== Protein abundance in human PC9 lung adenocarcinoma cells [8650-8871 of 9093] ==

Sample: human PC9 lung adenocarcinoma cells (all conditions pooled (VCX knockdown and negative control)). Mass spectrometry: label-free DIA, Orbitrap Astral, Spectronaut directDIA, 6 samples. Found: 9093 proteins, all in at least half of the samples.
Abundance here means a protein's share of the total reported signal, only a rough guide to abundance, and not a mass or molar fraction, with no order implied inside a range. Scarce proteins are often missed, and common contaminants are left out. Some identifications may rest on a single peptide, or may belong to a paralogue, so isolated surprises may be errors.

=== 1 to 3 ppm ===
10835029 (DNA repair protein RAD51 homolog 2 isoform 1)
109255234 (centrosomal protein of 290 kDa)
110224465 (GPI mannosyltransferase 3)
110349740 (repressor of RNA polymerase III transcription MAF1 homolog)
111154078 (pleckstrin homology domain-containing family G member 5 isoform c)
112789548 (tyrosine-protein kinase Lck precursor)
113415686 (uncharacterized protein LOC285556)
11386199 (poliovirus receptor-related protein 3 isoform 1 precursor)
115298648 (A/G-specific adenine DNA glycosylase isoform 2)
115527078 (spindlin-3)
116235478 (N-acetyltransferase ESCO1)
116284373 (peroxisome proliferator-activated receptor gamma isoform 1)
116517328 (probable G-protein coupled receptor 115 precursor)
116812630 (epimerase family protein SDR39U1)
118600961 (ral GTPase-activating protein subunit alpha-2)
118918411 (zinc finger protein 777)
119220592 (zinc finger protein Helios isoform 2)
11968003 (5-azacytidine-induced protein 2 isoform a)
122056476 (caspase-8 isoform G precursor)
122937251 (lysine-specific demethylase 6B)
12383066 (E3 ubiquitin-protein ligase MARCH7)
124248558 (F-box/WD repeat-containing protein 9)
126722884 (COBW domain-containing protein 1 isoform 1)
126723564 (pecanex-like protein 1)
13129098 (ankyrin repeat and SOCS box protein 8)
13236530 (matrix metalloproteinase-28 isoform 1 preproprotein)
13376725 (coiled-coil domain-containing protein 92)
134133288 (zinc finger protein 407 isoform 1)
13518019 (ataxin-3 reference isoform)
13540513 (oxysterol-binding protein 2 isoform a)
14042986 (lactosylceramide 1,3-N-acetyl-beta-D-glucosaminyltransferase)
14149769 (meiotic nuclear division protein 1 homolog isoform 1)
14249464 (zinc finger and BTB domain-containing protein 45)
142976733 (cell adhesion molecule-related/down-regulated by oncogenes isoform 2 precursor)
145046269 (rotatin)
145309320 (forkhead box protein Q1)
148536825 (collagen alpha-1(IV) chain preproprotein)
148596944 (C2 domain-containing protein 3)
148839316 (serine/threonine-protein kinase Nek4 isoform 1)
14916427 (protein naked cuticle homolog 2 isoform 1)
15011902 (synaptotagmin-like protein 2 isoform a)
15011979 (rho guanine nucleotide exchange factor 4 isoform a)
150378498 (uncharacterized protein KIAA1109)
151101235 (TERF1-interacting nuclear factor 2 isoform 2)
15147248 (epithelial-stromal interaction protein 1 isoform 2)
153218595 (breast carcinoma-amplified sequence 3 isoform 2)
153791414 (protransforming growth factor alpha isoform 2 preproprotein)
153792110 (protein HEG homolog 1 precursor)
156151383 (ribonuclease ZC3H12A)
156627573 (zinc finger protein 836)
157388995 (protein-L-isoaspartate O-methyltransferase domain-containing protein 2 isoform 1)
157412255 (E3 ubiquitin-protein ligase Praja-2)
157738611 (coiled-coil alpha-helical rod protein 1 isoform 3)
158186614 (RING finger and transmembrane domain-containing protein 2 isoform 1)
160707905 (solute carrier family 35 member E2B)
160948610 (E3 ubiquitin-protein ligase UBR3)
162138911 (IQ motif and SEC7 domain-containing protein 2 isoform 1)
16306588 (F-box/LRR-repeat protein 4)
164663798 (protein AMN1 homolog isoform 1)
165377167 (zinc finger protein 276 isoform a)
16554562 (caspase recruitment domain-containing protein 9 isoform 2)
165932370 (protocadherin Fat 4 precursor)
166795254 (ankyrin repeat domain-containing protein 13C)
170650661 (ectonucleotide pyrophosphatase/phosphodiesterase family member 1)
170650705 (transforming growth factor beta regulator 1)
172072597 (retinoblastoma-like protein 2)
18141316 (SPRY domain-containing SOCS box protein 1)
182765466 (FCH and double SH3 domains protein 2)
18450280 (dipeptidyl peptidase 8 isoform 1)
18702331 (OTU domain-containing protein 7A)
189181720 (proteoglycan 4 isoform B precursor)
190014605 (programmed cell death 1 ligand 2 precursor)
190341097 (inactive rhomboid protein 1)
194018535 (flap endonuclease GEN homolog 1)
194239701 (tubulin-specific chaperone cofactor E-like protein)
195976807 (retinol-binding protein 1 isoform a)
197245450 (RING finger protein 24 isoform 1)
197333692 (leucine-rich repeat-containing protein 8B)
198041688 (syntaxin-16 isoform c)
19923999 (TLC domain-containing protein 1 isoform 1 precursor)
199559779 (coiled-coil domain-containing protein 8)
20302038 (glycoprotein integral membrane protein 1 precursor)
203098995 (proton myo-inositol cotransporter)
207029415 (histone-binding protein RBBP4 isoform b)
208022632 (girdin isoform 1)
209862843 (nuclear factor of activated T-cells, cytoplasmic 2 isoform D)
209870067 (R3H and coiled-coil domain-containing protein 1)
21264580 (tetraspanin-2)
21264583 (tetraspanin-5)
213021160 (consortin isoform 1)
21359963 (E3 ubiquitin-protein ligase RFWD2 isoform a)
21450705 (leucine-rich repeat-containing protein 45)
21464127 (kallikrein-8 isoform 2 precursor)
219521826 (zinc finger BED domain-containing protein 5)
22035600 (mitogen-activated protein kinase kinase kinase kinase 2)
222144283 (uncharacterized protein C11orf95)
22218619 (DDB1- and CUL4-associated factor 12)
222352161 (probable phospholipid-transporting ATPase VD)
222418585 (putative uncharacterized zinc finger protein 814)
222537747 (paralemmin-3)
223029426 (UDP-N-acetylglucosamine/UDP-glucose/GDP-mannose transporter)
223890235 (actin-binding protein IPP isoform 2)
22547108 (tumor necrosis factor receptor superfamily member 10D precursor)
226246608 (putative RNA polymerase II subunit B1 CTD phosphatase RPAP2)
22748967 (zinc finger protein 597)
22749211 (transmembrane and TPR repeat-containing protein 2 precursor)
227496440 (multiple C2 and transmembrane domain-containing protein 2 isoform 1)
237648959 (thioredoxin domain-containing protein 16 isoform 1 precursor)
238776797 (armadillo repeat-containing protein 10 isoform e)
239582761 (ERO1-like protein beta precursor)
239788847 (jmjC domain-containing protein 4 isoform 1)
24308141 (small glutamine-rich tetratricopeptide repeat-containing protein beta)
24308237 (membrane-associated phosphatidylinositol transfer protein 2)
24308498 (melanoma-associated antigen 2)
24429588 (zinc finger protein 532)
24497597 (phosphatidylinositol N-acetylglucosaminyltransferase subunit P isoform 1)
254910960 (small integral membrane protein 1)
256773222 (uncharacterized protein KIAA1551)
260763876 (glycerophosphodiester phosphodiesterase domain-containing protein 1 isoform 1)
261278299 (synaptopodin isoform C)
269914185 (neuropeptide-like protein C4orf48 isoform 2 precursor)
274318377 (armadillo repeat-containing X-linked protein 5)
27477113 (sterol regulatory element-binding protein 2)
27735029 (MOB kinase activator 1B isoform 2)
27765091 (beta-galactoside alpha-2,6-sialyltransferase 1 isoform a)
27903825 (cysteine protease ATG4D)
28195386 (transcription factor SOX-2)
28274701 (zinc finger protein 511)
28372563 (GAS2-like protein 3)
284005249 (uncharacterized protein C17orf53 isoform 2)
284447308 (F-box/LRR-repeat protein 2 isoform 1)
28626510 (reticulocalbin-3 precursor)
288915525 (BAG family molecular chaperone regulator 1 isoform BAG-1L)
289666760 (probable C-mannosyltransferase DPY19L3)
295317377 (ran guanine nucleotide release factor isoform B)
296011008 (semaphorin-3E isoform 2)
298231233 (activin receptor type-1B isoform b)
301500723 (cytoplasmic dynein 2 light intermediate chain 1 isoform 4)
307775407 (lymphocyte antigen 96 isoform 1 precursor)
30795252 (cysteine protease ATG4A isoform a)
312284070 (DNA helicase MCM9 isoform 1)
31377548 (glucose 1,6-bisphosphate synthase)
31542723 (spermatogenesis-associated protein 20 isoform 1 precursor)
31542756 (progestin and adipoQ receptor family member 4)
318037390 (N-acetyltransferase 6 isoform 2)
32261320 (homologous-pairing protein 2 homolog isoform 1)
323510688 (serine/threonine-protein kinase Nek2 isoform 3)
325651943 (lipoyltransferase 1, mitochondrial precursor)
33285015 (leucine-rich repeat-containing protein 28)
333440451 (CLIP-associating protein 2 isoform 2)
33695090 (prostate tumor-overexpressed gene 1 protein)
341916190 (uncharacterized protein LOC100653034)
34452686 (E3 ubiquitin-protein ligase RLIM)
345842414 (serine/threonine-protein phosphatase 2B catalytic subunit gamma isoform isoform 3)
34734062 (fibulin-1 isoform C precursor)
353677976 (CD83 antigen isoform c)
37059814 (ewing's tumor-associated antigen 1)
37595537 (E3 ubiquitin-protein ligase RNF34 isoform 2)
37674210 (protein phosphatase Slingshot homolog 2)
38016945 (deformed epidermal autoregulatory factor 1 homolog)
38045948 (ubiquitin-like modifier-activating enzyme 7)
38348370 (insulin growth factor-like family member 1 precursor)
384475548 (protein sprouty homolog 1)
38488692 (SH3 domain and tetratricopeptide repeat-containing protein 2)
38570115 (zinc finger protein 362)
38638698 (protein KIAA1199 precursor)
387942377 (protein FAM13A isoform c)
397739033 (monocarboxylate transporter 2)
403225032 (type 2 lactosamine alpha-2,3-sialyltransferase isoform 3)
40353729 (ras and Rab interactor 3)
40807469 (TRAF-interacting protein)
409971425 (brain acid soluble protein 1)
41281447 (intraflagellar transport protein 140 homolog)
41322912 (plectin isoform 1f)
42475534 (calsyntenin-3 precursor)
42716277 (C2 domain-containing protein 2-like)
4503893 (beta-1,4 N-acetylgalactosaminyltransferase 1 isoform 1 precursor)
4504573 (DNA-binding protein inhibitor ID-4)
4505507 (oligophrenin-1)
4505997 (protein phosphatase 1D)
4506967 (ski oncogene)
4557255 (adenylate cyclase type 7)
45827809 (mitogen-activated protein kinase kinase kinase 6)
45935385 (SAM and SH3 domain-containing protein 1)
46309849 (UPF0471 protein C1orf63)
46409302 (magnesium transporter NIPA3)
4885349 (G protein-coupled receptor kinase 5)
503774425 (transmembrane protein 5 isoform 2)
50592992 (nitrogen permease regulator 2-like protein)
514052677 (zinc finger protein 316)
5174693 (small proline-rich protein 2A)
53729344 (plakophilin-1 isoform 1a)
53829379 (urokinase plasminogen activator surface receptor isoform 2 precursor)
53832021 (carboxypeptidase M precursor)
55743147 (WW domain-binding protein 5)
5729734 (protein DBF4 homolog A)
57770468 (UDP-GlcNAc:betaGal beta-1,3-N-acetylglucosaminyltransferase-like protein 1)
5803215 (uroplakin-2 precursor)
59710104 (plexin-A3 precursor)
60460889 (myb-related transcription factor, partner of profilin)
62122917 (filaggrin-2)
62420886 (discoidin domain-containing receptor 2 precursor)
62865654 (regulator of G-protein signaling 3 isoform 3)
62899065 (centrosomal protein of 72 kDa)
62945417 (dystrophia myotonica WD repeat-containing protein)
67906195 (ankyrin repeat and SAM domain-containing protein 6)
7019405 (host cell factor 2)
72255571 (zinc finger protein 451 isoform 1)
72534722 (SOSS complex subunit B2 isoform 1)
7662294 (EPM2A-interacting protein 1)
7662394 (rab11 family-interacting protein 2)
7706511 (methionine-R-sulfoxide reductase B1)
81295404 (acyl-coenzyme A thioesterase 9, mitochondrial isoform b precursor)
87239981 (tankyrase-1)
89886475 (nesprin-4)
90652851 (zinc finger transcription factor Trps1)
93141014 (motile sperm domain-containing protein 3 isoform a)
93204888 (spatacsin isoform 1)
94158915 (progestin and adipoQ receptor family member 3)
94536846 (synaptotagmin-8)
9966821 (ectonucleoside triphosphate diphosphohydrolase 7)
9966847 (uncharacterized protein C12orf4)